Catenin alpha-2 (Ctnna2), Mus musculus

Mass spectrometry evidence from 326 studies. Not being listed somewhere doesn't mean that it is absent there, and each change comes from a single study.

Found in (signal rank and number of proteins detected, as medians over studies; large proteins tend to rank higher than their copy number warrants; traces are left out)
- lens fiber cells [rank 54 of 2300 (1 study)]
- prefrontal cortex [rank 240 of 5600 (4 studies, 190 to 260)]
- intestinal villus [rank 110 of 1000 (1 study)]
- cortical neurons (Mus musculus with West Nile virus) [rank 270 of 4800 (1 study)]
- mixed forebrain culture [rank 250 of 3300 (1 study)]
- thalamus [rank 320 of 5200 (2 studies, 260 to 370)]
- primary neurons [rank 410 of 5000 (2 studies, 220 to 600)]
- cortical neurons [rank 440 of 4900 (9 studies, middle half 270 to 720)]
- brain [rank 440 of 4400 (43 studies, middle half 290 to 880)]
- cultured hippocampal neurons [rank 450 of 4400 (1 study)]
- cerebral cortex [rank 460 of 4400 (16 studies, middle half 360 to 720)]
- cortico-hippocampal neurons [rank 480 of 3800 (1 study)]
- hippocampus [rank 500 of 4100 (44 studies, middle half 360 to 770)]
- striatum [rank 560 of 4700 (11 studies, middle half 500 to 780)]
- embryonic cerebral cortex [rank 660 of 6200 (2 studies, 510 to 820)]
- frontal cortex [rank 580 of 4200 (3 studies, 480 to 940)]
- corpus callosum [rank 640 of 5100 (2 studies, 400 to 880)]
- ventral tegmental area [rank 550 of 3200 (1 study)]
- motor cortex [rank 460 of 2100 (1 study)]
- medial prefrontal cortex [rank 510 of 2400 (1 study)]
- embryo head [rank 910 of 7400 (1 study)]
- olfactory bulb [rank 770 of 4800 (2 studies, 730 to 810)]
- colon (Mus musculus with Citrobacter rodentium) [rank 820 of 4700 (1 study)]
- cortical cultures [rank 790 of 4200 (1 study)]
- hippocampal neurons [rank 1000 of 7300 (2 studies, 770 to 1300)]
- neural retina [rank 960 of 6200 (2 studies, 880 to 1000)]
- lens [rank 680 of 3100 (2 studies, 210 to 1200)]
- neocortex [rank 910 of 5100 (1 study)]
- forebrain [rank 890 of 4700 (2 studies, 470 to 1300)]
- caudate putamen [rank 500 of 1500 (1 study)]
- hippocampal slice culture [rank 550 of 1800 (1 study)]
- dentate gyrus [rank 810 of 3800 (2 studies, 700 to 920)]
- ventral mesencephalon [rank 520 of 1500 (1 study)]
- medial forebrain bundle [rank 530 of 1500 (1 study)]
- cortical cultures (Mus musculus with Human alphaherpesvirus 1) [rank 890 of 4100 (1 study)]
- cortex [rank 840 of 3400 (4 studies, 320 to 3000)]
- circle of Willis [rank 920 of 4000 (1 study)]
- hypothalamus [rank 920 of 3900 (9 studies, middle half 570 to 1100)]
- brainstem [rank 1000 of 5000 (2 studies, 1000 to 1100)]
- nucleus accumbens [rank 680 of 1700 (4 studies, 510 to 990)]
- cerebellum [rank 1100 of 4500 (10 studies, middle half 870 to 1300)]
- dentate gyrus granule cell layer [rank 1000 of 3700 (1 study)]
- MIN6 cells [rank 1600 of 8300 (1 study)]
- inhibitory forebrain neurons [rank 1100 of 3800 (1 study)]
- forepaw [rank 1100 of 3500 (1 study)]
- hippocampal CA pyramidal cell layer [rank 1200 of 3800 (1 study)]
- retina [rank 1300 of 4500 (11 studies, middle half 1100 to 1400)]
- mini-oocytes [rank 1700 of 6000 (1 study)]
- neural stem cells [rank 1700 of 6200 (2 studies, 1600 to 1900)]
- muscle [rank 1300 of 3500 (1 study)]
- right ventricle [rank 1500 of 4900 (1 study)]
- spinal cord [rank 1300 of 3300 (5 studies, 900 to 2400)]
- heart left ventricle [rank 960 of 1900 (2 studies, 950 to 960)]
- aortic root [rank 1100 of 2400 (1 study)]
- bEnd.3 cells [rank 1700 of 5600 (1 study)]
- lung [rank 1900 of 7100 (8 studies, middle half 1400 to 2600)]
- spinal cord stem cell cultures [rank 1600 of 4900 (1 study)]
- hepatocytes [rank 1700 of 5300 (2 studies, 1100 to 2400)]
- brain endothelial cells [rank 1700 of 4900 (4 studies, 1300 to 2600)]
- Purkinje cells [rank 1200 of 2600 (1 study)]
- podocytes [rank 2200 of 7400 (1 study)]
- suprachiasmatic nucleus [rank 990 of 1500 (1 study)]
- CLU177 cells [rank 1700 of 4100 (1 study)]
- granulosa cells [rank 1500 of 3200 (1 study)]
- dorsal root ganglion [rank 2400 of 7900 (3 studies, 1600 to 2500)]
- astrocytes [rank 2200 of 6800 (2 studies, 1700 to 2800)]
- midbrain [rank 2000 of 5100 (1 study)]
- jejunum [rank 2300 of 6700 (2 studies, 1200 to 3300)]
- liver [rank 2000 of 5200 (20 studies, middle half 1700 to 2500)]
- embryonic stem cells [rank 2400 of 6800 (9 studies, middle half 1900 to 2800)]
- paw skin [rank 2400 of 6900 (2 studies, 2200 to 2700)]
- pancreatic islets [rank 2300 of 5900 (5 studies, 1400 to 3800)]
- kidney [rank 2500 of 6600 (6 studies, 2000 to 5400)]
- back skin [rank 1900 of 3600 (1 study)]
- glomeruli [rank 3100 of 9700 (1 study)]
- blastocyst [rank 2400 of 5200 (2 studies, 1100 to 3700)]
- lymph node fibroblastic reticular cells [rank 1700 of 2800 (1 study)]
- skin [rank 2500 of 5500 (2 studies, 1100 to 3800)]
- cortical GFP-negative cells [rank 1900 of 3200 (1 study)]
- colon [rank 3000 of 8200 (4 studies, 2400 to 4100)]
- 1-cell embryo [rank 1700 of 2500 (1 study)]
- colon epithelial cells [rank 2900 of 6800 (1 study)]
- embryonic fibroblasts [rank 2800 of 6400 (9 studies, middle half 1800 to 3200)]
- heart infarct border zone [rank 1900 of 2900 (1 study)]
- gastruloids [rank 2600 of 5500 (1 study)]
- full-grown oocytes [rank 2300 of 4200 (1 study)]
- oocytes and preimplantation embryos [rank 1800 of 2600 (1 study)]
- stomach [rank 3100 of 7700 (3 studies, 3100 to 3900)]
- cardiac outflow tract [rank 2800 of 6200 (1 study)]
- osteoclasts [rank 2100 of 3400 (1 study)]
- sciatic nerve [rank 3100 of 6400 (3 studies, 1600 to 3500)]
- testis [rank 3200 of 6600 (6 studies, 2400 to 5200)]
- brown adipose tissue [rank 3600 of 7900 (1 study)]
- small intestine [rank 2900 of 5200 (1 study)]
- forebrain excitatory neurons [rank 2900 of 4700 (1 study)]
- large intestine [rank 3800 of 7300 (1 study)]
- skeletal muscle [rank 3900 of 7500 (2 studies, 3500 to 4200)]
- gonadal white adipocytes [rank 3900 of 7600 (1 study)]
- pancreatic cancer organoids [rank 3200 of 5100 (1 study)]
- intestine [rank 4000 of 7800 (2 studies, 2700 to 5200)]
- spermatocytes [rank 4400 of 7000 (1 study)]
- spleen [rank 5000 of 8100 (3 studies, 4200 to 6100)]
- spermatogonia [rank 5100 of 7300 (1 study)]
- visceral adipose tissue [rank 5700 of 8700 (1 study)]
- subcutaneous adipose tissue [rank 5800 of 8700 (1 study)]

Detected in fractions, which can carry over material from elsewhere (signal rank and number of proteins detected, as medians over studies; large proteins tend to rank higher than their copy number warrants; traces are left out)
- hippocampus, FACS-sorted mossy fiber synaptosomes [rank 79 of 2400 (1 study)]
- brain, membranes [rank 110 of 3900 (3 studies, 51 to 530)]
- brain, synaptic vesicles [rank 110 of 3100 (1 study)]
- cerebral cortex, synaptoneurosomes [rank 150 of 5500 (2 studies, 110 to 200)]
- forebrain, integral membranes [rank 100 of 1900 (1 study)]
- hippocampus, synaptic membranes [rank 170 of 2900 (1 study)]
- lens, membranes [rank 57 of 330 (1 study)]
- cerebral cortex, synaptic membranes [rank 110 of 1100 (1 study)]
- brain, synaptoneurosomes [rank 220 of 4300 (1 study)]
- prefrontal cortex, synaptic membranes [rank 190 of 3100 (1 study)]
- spinal cord, insoluble fraction [rank 220 of 3800 (1 study)]
- brain, synaptosomes [rank 160 of 1800 (1 study)]
- cerebral cortex, synaptic fraction [rank 180 of 1700 (1 study)]
- cerebral cortex, synaptosomes [rank 370 of 6400 (2 studies, 150 to 590)]
- striatum, synaptic membranes [rank 240 of 2700 (2 studies, 220 to 270)]
- cerebellum, synaptic membranes [rank 290 of 3000 (1 study)]
- synaptosomes [rank 290 of 2300 (2 studies)]
- striatum, synaptosomes [rank 420 of 4300 (2 studies, 180 to 660)]
- hippocampus, synaptosomes [rank 430 of 3900 (6 studies, 77 to 540)]
- inferior colliculus, synaptosome-enriched P2 fraction [rank 500 of 4700 (1 study)]
- cortical neuron neurites, neurites [rank 500 of 4500 (1 study)]
- brain, mitochondria [rank 390 of 2700 (2 studies, 340 to 430)]
- striatum synaptosomes, synaptosomes [rank 380 of 2500 (1 study)]
- hippocampus, P2 membrane fraction [rank 440 of 2900 (1 study)]
- brain microvessels, microvascular fragments [rank 810 of 9100 (1 study)]
- heart, membranes [rank 440 of 2700 (1 study)]
- neocortex, polysomes [rank 380 of 2000 (1 study)]
- hippocampus, autophagic vesicles [rank 410 of 1800 (1 study)]
- neocortex, 80S ribosomes [rank 470 of 2200 (1 study)]
- cortical neuron soma, soma [rank 770 of 5800 (1 study)]
- retina, membranes [rank 690 of 4200 (1 study)]
- brain, extracellular vesicles [rank 650 of 2900 (2 studies, 430 to 870)]
- brain and spinal cord, myelin [rank 820 of 4400 (1 study)]
- cerebral cortex, cytosol [rank 1600 of 8200 (1 study)]
- embryonic fibroblasts, membranes [rank 1100 of 3700 (1 study)]
- hippocampus, cytosol [rank 2100 of 7800 (1 study)]

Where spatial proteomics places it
- plasma membrane [cortical neurons]

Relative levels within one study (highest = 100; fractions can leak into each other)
- brain 100, liver 12, kidney 11
- brain 100, liver 17, kidney 15
- brain 100, kidney 59, small intestine 29, stomach 19, down to large intestine 17
- dorsal spinal cord 100, dorsal root ganglion 42, paw skin 36, sciatic nerve 22
- fractions of neural stem cells: nucleus 100, whole 35, cytosol 22

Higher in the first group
- Compound 27 Elovl1 inhibitor (5 days) vs vehicle — cytoplasmic fraction of bone marrow cells from INR leukemic mice co-cultured with bone marrow endothelial cells — 1.7× (n=3)
- treated vs untreated — distal colon of mice — 1.8× (n=8)
- postnatal day 1 vs embryonic day 15.5, wild type — whole lenses of postnatal day 1 C57BL/6J mice vs whole lenses of embryonic day 15.5 C57BL/6J mice — 1.7× (n=3)
- postnatal day 30 vs postnatal day 1, wild type — whole lenses of postnatal day 30 C57BL/6J mice vs whole lenses of postnatal day 1 C57BL/6J mice — 1.9× (n=3)
- 4F mini-oocytes (day 21) vs in vivo fully grown oocytes — oocyte-like cells (mini-oocytes) induced in culture from mouse embryonic stem cells vs fully grown oocytes collected from ovaries of mice — 1.6× (n=3)
- E15.5 vs E14 — neocortex lysate of CD-1 mice — 1.8× (n=3)
- spared nerve injury vs sham surgery, 7 days after — sciatic nerve of 12-week-old female mice — 1.8× (n=6)
- spared nerve injury vs sham surgery, 7 days after — sciatic nerve of 4-week-old female mice — 1.8× (n=6)
- spared nerve injury vs sham surgery, 7 days after — sciatic nerve of 12-week-old male mice — 1.6× (n=6)
- spared nerve injury vs sham surgery, 7 days after — sciatic nerve of 4-week-old male mice — 1.9× (n=6)
- Mov10l1 conditional knockout vs littermate control — testes of adult mice — 1.7× (n=5)

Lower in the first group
- insulin glargine vs vehicle, in Atm knockout — cerebellum of adult mice — 1.7× (n=3)
- ZNG1 mutant vs wild type, both with Beng50 — cultured mouse cells with mutant ZNG1 vs cultured mouse cells with wild-type ZNG1 — 1.6× (n=4)
- 48 h vs 0 h — mouse embryonic stem cell-derived gastruloids — 3.5× (n=3)
- 72 h vs 0 h — mouse embryonic stem cell-derived gastruloids — quantified only in 0 h (n=3)
- 96 h vs 0 h — mouse embryonic stem cell-derived gastruloids — 4× (n=3)
- 120 h vs 0 h — mouse embryonic stem cell-derived gastruloids — 3.8× (n=3)
- heterozygous Chchd10 mutant knock-in vs wild type — heart tissue of mice — 1.5× (n=4)
- bleomycin vs saline, in Vcan heterozygous mice — lung tissue of mice — 2.1× (n=3)
- beta-cell Vps41 knockout vs floxed control — pancreatic islets of female mice — 2.7× (n=3)
- zygotene vs leptotene spermatocytes — sorted male germ cells from mouse testis — quantified only in Leptotene (n=3)

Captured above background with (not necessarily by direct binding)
- anti-gephyrin antibody 3B11 pull-down vs control IgG pull-down — pull-downs with anti-gephyrin or control binders from cortex and hippocampus lysates of adult C57BL/6J mice vs pull-downs with control IgG from cortex and hippocampus lysates of adult C57BL/6J mice — quantified only in 3B11 antibody (n=3, technical repeats)
- anti-gephyrin DARPin-hFc 27G2 pull-down vs control DARPin E3_5-hFc pull-down — pull-downs with anti-gephyrin or control binders from cortex and hippocampus lysates of adult C57BL/6J mice — quantified only in DARPin 27G2 (n=3, technical repeats)
- anti-MYT1L pull-down vs IgG control, in homozygous Myt1l mutant mice — immunoprecipitates from brain hemispheres of newborn (P0) mice — 2.6× (n=3)
- wild-type Cplx4 peptide pull-down vs SNARE-binding-deficient mutant Cplx4 peptide pull-down — Cplx4 peptide affinity purifications from detergent extracts of adult mouse retina — 2.1× (n=6, technical repeats)
- PSD-targeted TurboID vs no TurboID — streptavidin pull-downs from somatosensory cortex of Tlx3-Cre mice (layer 5 IT neurons) — 2× (n=2)
- APEX2 labeling vs APEX2-negative control — streptavidin pull-downs from ventral midbrain of adult mice with APEX2 expressed in dopaminergic neurons — 5× (n=4)

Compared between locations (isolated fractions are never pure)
- brain capillary fraction vs whole brain lysate — Mus musculus — 5.4× lower (n=4)
- isolated brain endothelial cells vs full brain tissue — Mus musculus — 9.1× lower (n=4)
- cerebellum vs hippocampus, males — Mus musculus synaptic membranes — 1.6× lower (n=4)
- cerebellum vs frontal cortex — Mus musculus — 1.9× lower (n=8)
- GFP-positive interneurons vs GFP-negative cells, both sham — Mus musculus — 2× higher (n=6)
- cTECs vs mTECs — Mus musculus — 1.7× higher (n=3)
- dorsal spinal cord vs dorsal root ganglia — Mus musculus — 2.4× higher (n=6)
- kidney vs brain — Mus musculus — 9.3× lower (n=2)
- kidney vs brain — Mus musculus — 6.7× lower (n=2)
- liver vs brain — Mus musculus — 8.2× lower (n=2)
- liver vs brain — Mus musculus — 6.1× lower (n=2)
- nucleus vs whole cell input — mouse neural stem cells — 2.8× higher (n=4)
- nucleus vs cytosol — mouse neural stem cells — 4.3× higher (n=4)
- outer nuclear layer vs photoreceptor segments, in control mice — Mus musculus — 4.2× higher (n=6)
- epithelial cell-enriched fraction vs whole jejunum tissue — Mus musculus — 1.8× higher (n=9)

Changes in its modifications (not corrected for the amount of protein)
- S6 phosphorylation (Q61301): pilocarpine-induced status epilepticus vs mock treatment, both 4 h after, diazepam given to both — hippocampus of adult male C57BL/6N mice — 1.3× lower (n=4)
- S901 phosphorylation (Q61301): high KCl (56 mM, 5 min) vs low KCl (5.6 mM, 5 min) — cultured hippocampal neurons from mouse embryos (DIV21) — 1.4× lower (n=4)
- S905 phosphorylation (Q61301): pilocarpine-induced status epilepticus vs mock treatment, both 24 h after, diazepam given to both — hippocampus of adult male C57BL/6N mice — 1.5× lower (n=4)